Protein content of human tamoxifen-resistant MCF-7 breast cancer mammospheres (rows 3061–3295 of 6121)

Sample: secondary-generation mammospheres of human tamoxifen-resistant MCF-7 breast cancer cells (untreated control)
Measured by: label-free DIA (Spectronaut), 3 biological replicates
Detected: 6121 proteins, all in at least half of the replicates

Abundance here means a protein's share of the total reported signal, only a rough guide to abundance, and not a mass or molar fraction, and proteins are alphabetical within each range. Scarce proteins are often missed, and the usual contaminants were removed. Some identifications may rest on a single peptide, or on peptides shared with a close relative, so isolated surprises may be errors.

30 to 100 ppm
ACVR1
ARHGAP18
CDS1
CHML
CREG1
DICER1
DUSP3
EFEMP1
GALK2
GOLPH3L
KDELR1
LBR
MRPL42
MSRA
NAA50
NPRL3
NT5C3A
OXR1
PGK2
PGPEP1
PGS1
POLR2C
RPS15
SH3BGRL2
SLC25A12
SLC38A10
SMIM7
SMNDC1
SPTBN1
TMEM41A
TSNAX
UBR1
WTAP

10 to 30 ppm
ADCY6
ANAPC4
AP3S1
ARID3A
ARIH2
ATOX1
ATP6V0A2
ATP6V0A4
B3GALNT1
BAD
BLOC1S3
BORCS5
C5orf22
CAAP1
CARMIL1
CCNB1
CD55
CEBPB
CETN3
CIAO2A
CLPTM1L
CMC2
CMTM4
COMMD7
CPPED1
CWC22
CXorf38
DDX55
DECR2
DEF6
DENND2D
DGUOK
DHX37
DNAAF10
DOP1B
DPYSL2
DUS3L
EEFSEC
EEIG2
ELOA
EPB41L1
ERI1
F8A1
FAM3A
FHL3
FIP1L1
GALNT4
GATAD2B
GBA1
GMEB1
GNPAT
GTF2H2/GTF2H2C
GTF2H5
GTF3A
HCFC1
HIRIP3
IDH3G
IFT140
IFT22
IFT25
IGFBP5
IMP3
INTS7
KDF1
KDM1B
KIF1C
KLC4
L2HGDH
LARP4
LEPROT
LHPP
LONP2
LRRC41
LRWD1
LYPD3
MBD2
MCM3AP
MCU
MDN1
MED1
MED30
MED9
METAP2
MGAT1
MINPP1
MMTAG2
MPC2
MPZL2
MRPL23
MTA1
MYO6
NAA40
NANP
NBAS
NBEAL2
NDUFAF5
NELFE
NEMF
NFATC2IP
NFIC
NFKB1
NFKBIE
NOC4L
NOL10
NOL11
NSMCE2
NSMCE3
OSBPL10
PCDH1
PCDHA1
PDP1
PDXP
PEX3
PFDN4
PGGT1B
PHF12
PHYKPL
PKIB
POGK
POLR1B
POLR3A
POLR3D
PON2
PPM1H
PPP1R21
PRMT6
PROCR
RAB23
RALGAPA1
RALGAPB
RBM5
RCE1
RFFL
RHOA
RIC8A
RNASEL
RND3
RNF14
RPAP1
RPP25
RPS6KB2
RRAGB
RRP7A
RTN4IP1
RXRA
S100A9
SCAF11
SCRN3
SIKE1
SLC10A4
SLC49A4
SLC4A2
SLC4A7
SLC9A7
SMAD2
SNX4
SPIN1
STAT2
STK24
TAF5
TAF7
TANK
TELO2
TFAP2C
TFIP11
THAP11
THTPA
TMEM115
TMEM128
TMEM263
TONSL
TPRG1L
TRAPPC10
TRIP11
TRIP4
TSC22D1
TSR3
TTC27
TTC38
TYW5
UNC119B
UQCC4
USP24
UTP20
VCPIP1
VKORC1L1
VPS11
VPS37B
VPS41
WBP4
WDR20
WIZ
XYLT2
YAP1
YEATS4
YRDC
ZFYVE21
ZNF148
ZNF346
ZNF512B
ZNF787
ZNHIT2